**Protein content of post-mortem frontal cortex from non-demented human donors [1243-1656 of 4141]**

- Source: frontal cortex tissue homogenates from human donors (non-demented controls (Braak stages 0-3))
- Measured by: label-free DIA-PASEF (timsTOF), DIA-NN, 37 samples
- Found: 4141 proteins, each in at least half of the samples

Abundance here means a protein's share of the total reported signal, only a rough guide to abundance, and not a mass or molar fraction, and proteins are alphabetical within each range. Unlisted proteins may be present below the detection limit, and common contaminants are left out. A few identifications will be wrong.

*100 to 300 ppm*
- ACADS Short-chain specific acyl-CoA dehydrogenase, mitochondrial
- ACOT1 Acyl-coenzyme A thioesterase 1
- ACSS1 Acetyl-coenzyme A synthetase 2-like, mitochondrial
- AKAP12 A-kinase anchor protein 12
- ALDH1B1 Aldehyde dehydrogenase X, mitochondrial
- AMIGO1 Amphoterin-induced protein 1
- ANXA4 Annexin A4
- AP3B2 AP-3 complex subunit beta-2
- APLP2 Amyloid beta precursor like protein 2
- APPL1 DCC-interacting protein 13-alpha
- ATP8A1 Phospholipid-transporting ATPase IA
- B4GAT1 Beta-1,4-glucuronyltransferase 1
- BOLA2 BolA-like protein 2
- BPGM Bisphosphoglycerate mutase
- BSN Protein bassoon
- C11orf68 UPF0696 protein C11orf68
- C4A Complement C4-A
- CACNG8 Voltage-dependent calcium channel gamma-8 subunit
- CALU Calumenin
- CAMK1D Calcium/calmodulin-dependent protein kinase type 1D
- CCDC6 Coiled-coil domain-containing protein 6
- CDKN1B Cyclin-dependent kinase inhibitor 1B
- CLIC1 Chloride intracellular channel protein 1
- CNOT1 CCR4-NOT transcription complex subunit 1
- CNTN2 Contactin-2
- COASY Bifunctional coenzyme A synthase
- COMMD3 COMM domain-containing protein 3
- COPS3 COP9 signalosome complex subunit 3
- CSNK2A1 Casein kinase II subunit alpha
- CSNK2B Casein kinase II subunit beta
- CTNNB1 Catenin beta-1
- CTTN Src substrate cortactin
- CUL2 Cullin-2
- CUL4B Cullin-4B
- CYFIP1 Cytoplasmic FMR1-interacting protein 1
- DBNL Drebrin-like protein
- DDOST Dolichyl-diphosphooligosaccharide--protein glycosyltransferase 48 kDa subunit
- DIABLO Diablo IAP-binding mitochondrial protein
- DMTN Dematin
- DMXL2 DmX-like protein 2
- DNAJA1 DnaJ homolog subfamily A member 1
- DNPEP Aspartyl aminopeptidase
- ECHDC1 Ethylmalonyl-CoA decarboxylase
- ECI2 Enoyl-CoA delta isomerase 2
- EEF1D Elongation factor 1-delta
- EIF2S3 Eukaryotic translation initiation factor 2 subunit 3
- EIF3I Eukaryotic translation initiation factor 3 subunit I
- EIF3J Eukaryotic translation initiation factor 3 subunit J
- ELOB Elongin-B
- ENDOD1 Endonuclease domain-containing 1 protein
- ENPP4 Bis(5'-adenosyl)-triphosphatase ENPP4
- ENTPD2 Ectonucleoside triphosphate diphosphohydrolase 2
- EPS15L1 Epidermal growth factor receptor substrate 15-like 1
- ERP44 Endoplasmic reticulum resident protein 44
- ETF1 Eukaryotic peptide chain release factor subunit 1
- ETHE1 Persulfide dioxygenase ETHE1, mitochondrial
- FAHD2A Oxaloacetate tautomerase FAHD2A, mitochondrial
- FARSA Phenylalanine--tRNA ligase alpha subunit
- FERMT2 Fermitin family homolog 2
- FLNB Filamin-B
- FMNL2 Formin-like protein 2
- FN3KRP Ketosamine-3-kinase
- FNTA Protein farnesyltransferase/geranylgeranyltransferase type-1 subunit alpha
- GABRB3 Gamma-aminobutyric acid receptor subunit beta-3
- GATM Glycine amidinotransferase, mitochondrial
- GBA2 Non-lysosomal glucosylceramidase
- GGCT Gamma-glutamylcyclotransferase
- GNG13 Guanine nucleotide-binding protein G(I)/G(S)/G(O) subunit gamma-13
- GPD1 Glycerol-3-phosphate dehydrogenase [NAD(+)], cytoplasmic
- GPHN Gephyrin
- GPS1 COP9 signalosome complex subunit 1
- GSS Glutathione synthetase
- GSTK1 Glutathione S-transferase kappa 1
- GSTT1 Glutathione S-transferase theta-1
- GYG1 Glycogenin-1
- H1-4/H1-3/H1-2 Histone H1.4
- H2BC12/H2BC12L/H2BC5/… Histone H2B type 1-K
- HSD17B10 3-hydroxyacyl-CoA dehydrogenase type-2
- HSPA12A Heat shock 70 kDa protein 12A
- HYOU1 Hypoxia up-regulated protein 1
- IGHG2 Immunoglobulin heavy constant gamma 2
- IGHM Immunoglobulin heavy constant mu
- IGKV3-20 Immunoglobulin kappa variable 3-20
- ILF3 Interleukin enhancer-binding factor 3
- ILVBL 2-hydroxyacyl-CoA lyase 2
- INPP4A Inositol polyphosphate-4-phosphatase type I A
- ISCU Iron-sulfur cluster assembly enzyme ISCU
- IST1 IST1 homolog
- ITFG1 T-cell immunomodulatory protein
- ITIH2 Inter-alpha-trypsin inhibitor heavy chain H2
- KCNA2 Potassium voltage-gated channel subfamily A member 2
- KIF1A Kinesin-like protein KIF1A
- KIF21A Kinesin-like protein KIF21A
- LAMP1 Lysosome-associated membrane glycoprotein 1
- LGI1 Leucine-rich glioma-inactivated protein 1
- LIMCH1 LIM and calponin homology domains-containing protein 1
- LMNB1 Lamin-B1
- LRPAP1 Alpha-2-macroglobulin receptor-associated protein
- LYPLAL1 Lysophospholipase-like protein 1
- METTL26 Methyltransferase-like 26
- MGST3 Glutathione S-transferase 3, mitochondrial
- MMUT Methylmalonyl-CoA mutase, mitochondrial
- MRAS Ras-related protein M-Ras
- MVP Major vault protein
- MYL6 Myosin light polypeptide 6
- MYO5A Unconventional myosin-Va
- NCL Nucleolin
- NDUFAF3 NADH dehydrogenase [ubiquinone] 1 alpha subcomplex assembly factor 3
- NDUFB6 NADH dehydrogenase [ubiquinone] 1 beta subcomplex subunit 6
- NDUFC1 NADH dehydrogenase [ubiquinone] 1 subunit C1, mitochondrial
- NDUFS4 NADH dehydrogenase [ubiquinone] iron-sulfur protein 4, mitochondrial
- NDUFV3 NADH dehydrogenase [ubiquinone] flavoprotein 3, mitochondrial
- NELL2 Protein kinase C-binding protein NELL2
- NENF Neudesin
- NRAS GTPase NRas
- NSFL1C NSFL1 cofactor p47
- NT5C 5'(3')-deoxyribonucleotidase, cytosolic type
- NT5DC3 5'-nucleotidase domain-containing protein 3
- NTRK2 BDNF/NT-3 growth factors receptor
- NUDC Nuclear migration protein nudC
- NUDT16 U8 snoRNA-decapping enzyme
- NUDT21 Cleavage and polyadenylation specificity factor subunit 5
- P2RX7 P2X purinoceptor 7
- PAK3 Serine/threonine-protein kinase PAK 3
- PCDH1 Protocadherin-1
- PDAP1 28 kDa heat- and acid-stable phosphoprotein
- PDCD5 Programmed cell death protein 5
- PDE1A Dual specificity calcium/calmodulin-dependent 3',5'-cyclic nucleotide phosphodiesterase 1A
- PDE1B Dual specificity calcium/calmodulin-dependent 3',5'-cyclic nucleotide phosphodiesterase 1B
- PFDN5 Prefoldin subunit 5
- PFDN6 Prefoldin subunit 6
- PFKL ATP-dependent 6-phosphofructokinase, liver type
- PHF24 PHD finger protein 24
- PITRM1 Presequence protease, mitochondrial
- PLPBP Pyridoxal phosphate homeostasis protein
- PMPCA Mitochondrial-processing peptidase subunit alpha
- PNP Purine nucleoside phosphorylase
- PPM1F Protein phosphatase 1F
- PPP1R2 Protein phosphatase inhibitor 2
- PPP2R5C Serine/threonine-protein phosphatase 2A 56 kDa regulatory subunit gamma isoform
- PRKACB cAMP-dependent protein kinase catalytic subunit beta
- PSMA7 Proteasome subunit alpha type-7
- PSMB5 Proteasome subunit beta type-5
- PSMB6 Proteasome subunit beta type-6
- PSMB8 Proteasome subunit beta type-8
- PSME2 Proteasome activator complex subunit 2
- PSMF1 Proteasome inhibitor PI31 subunit
- PTPRA Receptor-type tyrosine-protein phosphatase alpha
- PTPRD Receptor-type tyrosine-protein phosphatase delta
- RAB10 Ras-related protein Rab-10
- RAB27B Ras-related protein Rab-27B
- RAB2B Ras-related protein Rab-2B
- RAB33A Ras-related protein Rab-33A
- RAB6B Ras-related protein Rab-6B
- RANGAP1 Ran GTPase-activating protein 1
- RDX Radixin
- RHOG Rho-related GTP-binding protein RhoG
- RP2 Protein XRP2
- RPE Ribulose-phosphate 3-epimerase
- RPL8 Large ribosomal subunit protein uL2
- RPS10 Small ribosomal subunit protein eS10
- RPS5 Small ribosomal subunit protein uS7
- S100A1 Protein S100-A1
- SAMM50 Sorting and assembly machinery component 50 homolog
- SAT2 Thialysine N-epsilon-acetyltransferase
- SCN2A Sodium channel protein type 2 subunit alpha
- SF3A1 Splicing factor 3A subunit 1
- SGIP1 SH3-containing GRB2-like protein 3-interacting protein 1
- SLC1A4 Neutral amino acid transporter A
- SLC25A20 Mitochondrial carnitine/acylcarnitine carrier protein
- SMIM20 Small integral membrane protein 20
- SND1 Staphylococcal nuclease domain-containing protein 1
- SNRPD1 Small nuclear ribonucleoprotein Sm D1
- SOD3 Extracellular superoxide dismutase [Cu-Zn]
- SPTBN2 Spectrin beta chain, non-erythrocytic 2
- SRM Spermidine synthase
- SRSF3 Serine/arginine-rich splicing factor 3
- SUB1 Activated RNA polymerase II transcriptional coactivator p15
- SUMO1 Small ubiquitin-related modifier 1
- SUOX Sulfite oxidase, mitochondrial
- TGM2 Protein-glutamine gamma-glutamyltransferase 2
- TICAM2/TMED7 TIR domain-containing adapter molecule 2
- TIMM50 Mitochondrial import inner membrane translocase subunit TIM50
- TLN2 Talin-2
- TMED10 Transmembrane emp24 domain-containing protein 10
- TMEM205 Transmembrane protein 205
- TMPO Lamina-associated polypeptide 2, isoforms beta/gamma
- TMT1A Thiol S-methyltransferase TMT1A
- TOM1 Target of Myb1 membrane trafficking protein
- TPM2 Tropomyosin beta chain
- TRAPPC3 Trafficking protein particle complex subunit 3
- TRAPPC9 Trafficking protein particle complex subunit 9
- TSNAX Translin-associated protein X
- TTN Titin
- TTR Transthyretin
- UBE2Z Ubiquitin-conjugating enzyme E2 Z
- USP7 Ubiquitin carboxyl-terminal hydrolase 7
- VTA1 Vacuolar protein sorting-associated protein VTA1 homolog
- VWA5A von Willebrand factor A domain-containing protein 5A
- WDR37 WD repeat-containing protein 37
- XPOT Exportin-T

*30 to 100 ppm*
- ACADM Medium-chain specific acyl-CoA dehydrogenase, mitochondrial
- ACAN Aggrecan core protein
- ACBD7 Acyl-CoA-binding domain-containing protein 7
- ACOX1 Peroxisomal acyl-coenzyme A oxidase 1
- ACSL3 Fatty acid CoA ligase Acsl3
- ADAM11 Disintegrin and metalloproteinase domain-containing protein 11
- ADAP1 Arf-GAP with dual PH domain-containing protein 1
- ADPRS ADP-ribosylhydrolase ARH3
- AGPAT4 1-acyl-sn-glycerol-3-phosphate acyltransferase delta
- AHCYL2 Adenosylhomocysteinase 3
- AKR1D1 Aldo-keto reductase family 1 member D1
- AMDHD2 N-acetylglucosamine-6-phosphate deacetylase
- ANXA3 Annexin A3
- AP1G1 AP-1 complex subunit gamma-1
- AP3D1 AP-3 complex subunit delta-1
- API5 Apoptosis inhibitor 5
- ARPC5 Actin-related protein 2/3 complex subunit 5
- ARRB1 Beta-arrestin-1
- ATL3 Atlastin-3
- ATP6V0D2 V-type proton ATPase subunit d 2
- ATXN10 Ataxin-10
- ATXN2L Ataxin-2-like protein
- BAIAP2 BAR/IMD domain-containing adapter protein 2
- BMPR2 Bone morphogenetic protein receptor type-2
- BRK1 Protein BRICK1
- CACNA2D1 Voltage-dependent calcium channel subunit alpha-2/delta-1
- CAMK1 Calcium/calmodulin-dependent protein kinase type 1
- CAMK2B Calcium/calmodulin-dependent protein kinase type II subunit beta
- CAPG Macrophage-capping protein
- CARNS1 Carnosine synthase 1
- CASK Peripheral plasma membrane protein CASK
- CAST Calpastatin
- CBS Cystathionine beta-synthase
- CCT6B T-complex protein 1 subunit zeta-2
- CD63 CD63 antigen
- CFH Complement factor H
- CHGA Chromogranin-A
- CNDP1 Beta-Ala-His dipeptidase
- COQ3 Ubiquinone biosynthesis O-methyltransferase, mitochondrial
- CORO2B Coronin-2B
- CTSC Dipeptidyl peptidase 1
- CYB5R2 NADH-cytochrome b5 reductase 2
- CYRIA CYFIP-related Rac1 interactor A
- DTD1 D-aminoacyl-tRNA deacylase 1
- DYNC1LI2 Cytoplasmic dynein 1 light intermediate chain 2
- ECI1 Enoyl-CoA delta isomerase 1, mitochondrial
- EIF3A Eukaryotic translation initiation factor 3 subunit A
- EIF4G1 Eukaryotic translation initiation factor 4 gamma 1
- EIF6 Eukaryotic translation initiation factor 6
- EPRS1 Bifunctional glutamate/proline--tRNA ligase
- EXOC5 Exocyst complex component 5
- FGF1 Fibroblast growth factor 1
- FGF12 Fibroblast growth factor 12
- FIBP Acidic fibroblast growth factor intracellular-binding protein
- FIS1 Mitochondrial fission 1 protein
- G3BP2 Ras GTPase-activating protein-binding protein 2
- GABBR1 Gamma-aminobutyric acid type B receptor subunit 1
- GAD2 Glutamate decarboxylase 2
- GDPD1 Lysophospholipase D GDPD1
- GGH Gamma-glutamyl hydrolase
- GIT1 ARF GTPase-activating protein GIT1
- GMPS GMP synthase [glutamine-hydrolyzing]
- GNA11 Guanine nucleotide-binding protein subunit alpha-11
- GNL1 Guanine nucleotide-binding protein-like 1
- H3C1/H3-3A/H3-4/… Histone H3.1
- H4C1 Histone H4
- HEBP2 Heme-binding protein 2
- HINT2 Adenosine 5'-monophosphoramidase HINT2
- HMGCL Hydroxymethylglutaryl-CoA lyase, mitochondrial
- HNRNPH1 Heterogeneous nuclear ribonucleoprotein H
- HNRNPL Heterogeneous nuclear ribonucleoprotein L
- HNRNPR Heterogeneous nuclear ribonucleoprotein R
- HOMER1 Homer protein homolog 1
- HP1BP3 Heterochromatin protein 1-binding protein 3
- HPCAL4 Hippocalcin-like protein 4
- HSDL1 Inactive hydroxysteroid dehydrogenase-like protein 1
- HSPA1L Heat shock 70 kDa protein 1-like
- IPO7 Importin-7
- ISOC2 Isochorismatase domain-containing protein 2
- ITGB8 Integrin beta-8
- ITSN1 Intersectin-1
- JAM2 Junctional adhesion molecule B
- KIF5B Kinesin-1 heavy chain
- LAMTOR1 Ragulator complex protein LAMTOR1
- LGALS3BP Galectin-3-binding protein
- LGI4 Leucine-rich repeat LGI family member 4
- LMAN1 Protein ERGIC-53
- LNPK Endoplasmic reticulum junction formation protein lunapark
- LRG1 Leucine-rich alpha-2-glycoprotein
- LRRC20 Leucine-rich repeat-containing protein 20
- LRRC59 Leucine-rich repeat-containing protein 59
- LSM3 U6 snRNA-associated Sm-like protein LSm3
- LSM4 U6 snRNA-associated Sm-like protein LSm4
- LSM7 U6 snRNA-associated Sm-like protein LSm7
- LY6H Lymphocyte antigen 6H
- LYRM7 Complex III assembly factor LYRM7
- LZIC Protein LZIC
- MACROD1 ADP-ribose glycohydrolase MACROD1
- MAGI1 Membrane-associated guanylate kinase, WW and PDZ domain-containing protein 1
- MAP2K2 Dual specificity mitogen-activated protein kinase kinase 2
- MAP4 Microtubule-associated protein 4
- MATR3 Matrin-3
- MCTS1 Malignant T-cell-amplified sequence 1
- MESD LRP chaperone MESD
- MLC1 Membrane protein MLC1
- MRPL58 Large ribosomal subunit protein mL62
- NAP1L1 Nucleosome assembly protein 1-like 1
- NDUFB1 NADH dehydrogenase [ubiquinone] 1 beta subcomplex subunit 1
- NECAB2 N-terminal EF-hand calcium-binding protein 2
- NEGR1 Neuronal growth regulator 1
- NEO1 Neogenin
- NISCH Nischarin
- NOMO3/NOMO2 BOS complex subunit NOMO3
- NONO Non-POU domain-containing octamer-binding protein
- NRXN1 Neurexin-1
- NUMBL Numb-like protein
- OPLAH 5-oxoprolinase
- PAIP1 Polyadenylate-binding protein-interacting protein 1
- PAM Peptidyl-glycine alpha-amidating monooxygenase
- PCBP2 Poly(rC)-binding protein 2
- PCP4 Calmodulin regulator protein PCP4
- PCSK1 Neuroendocrine convertase 1
- PEX11B Peroxisomal membrane protein 11B
- PGM2 Phosphopentomutase
- PGM3 Phosphoacetylglucosamine mutase
- PGRMC2 Membrane-associated progesterone receptor component 2
- PIP4K2C Phosphatidylinositol 5-phosphate 4-kinase type-2 gamma
- PLCD1 1-phosphatidylinositol 4,5-bisphosphate phosphodiesterase delta-1
- PLEKHB1 Pleckstrin homology domain-containing family B member 1
- POR NADPH--cytochrome P450 reductase
- PPM1H Protein phosphatase 1H
- PPP1CA Serine/threonine-protein phosphatase PP1-alpha catalytic subunit
- PPP1R14A Protein phosphatase 1 regulatory subunit 14A
- PREX1 Phosphatidylinositol 3,4,5-trisphosphate-dependent Rac exchanger 1 protein
- PRPF19 Pre-mRNA-processing factor 19
- PRRT3 Proline-rich transmembrane protein 3
- PSD3 PH and SEC7 domain-containing protein 3
- PSMA2 Proteasome subunit alpha type-2
- PSMC4 26S proteasome regulatory subunit 6B
- PSMC5 26S proteasome regulatory subunit 8
- PSMC6 26S proteasome regulatory subunit 10B
- PSMD1 26S proteasome non-ATPase regulatory subunit 1
- PSMD2 26S proteasome non-ATPase regulatory subunit 2
- PSMD4 26S proteasome non-ATPase regulatory subunit 4
- PSPC1 Paraspeckle component 1
- PTGR1 Prostaglandin reductase 1
- PTK2 Focal adhesion kinase 1
- PTK2B Protein-tyrosine kinase 2-beta
- PTPRS Receptor-type tyrosine-protein phosphatase S
- QKI KH domain-containing RNA-binding protein QKI
- QNG1 Queuosine 5'-phosphate N-glycosylase/hydrolase
- RAB11FIP5 Rab11 family-interacting protein 5
- RAB31 Ras-related protein Rab-31
- RAB39B Ras-related protein Rab-39B
- RAB41 Ras-related protein Rab-41
- RAB4A Ras-related protein Rab-4A
- RANBP1 Ran-specific GTPase-activating protein
- RASAL1 RasGAP-activating-like protein 1
- RBM8A RNA-binding protein 8A
- RBMX RNA-binding motif protein, X chromosome
- RCN1 Reticulocalbin-1
- RHOT1 Mitochondrial Rho GTPase 1
- RMDN3 Regulator of microtubule dynamics protein 3
- RPL10 Large ribosomal subunit protein uL16
- RPL10A Large ribosomal subunit protein uL1
- RPL22 Large ribosomal subunit protein eL22
- RPL6 Large ribosomal subunit protein eL6
- RPS16 Small ribosomal subunit protein uS9
- RPS19 Small ribosomal subunit protein eS19
- RPS3A Small ribosomal subunit protein eS1
- RYR2 Ryanodine receptor 2
- SBF1 Myotubularin-related protein 5
- SCN3B Sodium channel regulatory subunit beta-3
- SDR39U1 Epimerase family protein SDR39U1
- SEC61A1 Protein transport protein Sec61 subunit alpha isoform 1
- SEPTIN10 Septin-10
- SGTB Small glutamine-rich tetratricopeptide repeat-containing protein beta
- SH3BGRL2 SH3 domain-binding glutamic acid-rich-like protein 2
- SH3GL1 Endophilin-A2
- SIRT5 NAD-dependent protein deacylase sirtuin-5, mitochondrial
- SLC15A2 Solute carrier family 15 member 2
- SLC24A2 Sodium/potassium/calcium exchanger 2
- SLC25A23 Mitochondrial adenyl nucleotide antiporter SLC25A23
- SLC27A4 Long-chain fatty acid transport protein 4
- SLC38A3 Sodium-coupled neutral amino acid transporter 3
- SLC4A1 Band 3 anion transport protein
- SLC4A10 Sodium-driven chloride bicarbonate exchanger
- SLC6A9 Sodium- and chloride-dependent glycine transporter 1
- SLC9A6 Sodium/hydrogen exchanger 6
- SMAP2 Stromal membrane-associated protein 2
- SNTA1 Alpha-1-syntrophin
- SNX5 Sorting nexin-5
- SSR1 Translocon-associated protein subunit alpha
- STX4 Syntaxin-4
- SYT7 Synaptotagmin-7
- TBCB Tubulin-folding cofactor B
- TBCD Tubulin-specific chaperone D
- THOP1 Thimet oligopeptidase
- TIMM29 Mitochondrial import inner membrane translocase subunit Tim29
- TMED9 Transmembrane emp24 domain-containing protein 9
- TRAPPC1 Trafficking protein particle complex subunit 1
- UBA6 Ubiquitin-like modifier-activating enzyme 6
- UBE2E2 Ubiquitin-conjugating enzyme E2 E2
- UBE4A Ubiquitin conjugation factor E4 A
- UBQLN1 Ubiquilin-1
- UBR4 E3 ubiquitin-protein ligase UBR4
- UGGT1 UDP-glucose:glycoprotein glucosyltransferase 1
- USP5 Ubiquitin carboxyl-terminal hydrolase 5
- VPS45 Vacuolar protein sorting-associated protein 45
- WNK2 Serine/threonine-protein kinase WNK2
- XPO4 Exportin-4
- XPO7 Exportin-7
- XRCC5 X-ray repair cross-complementing protein 5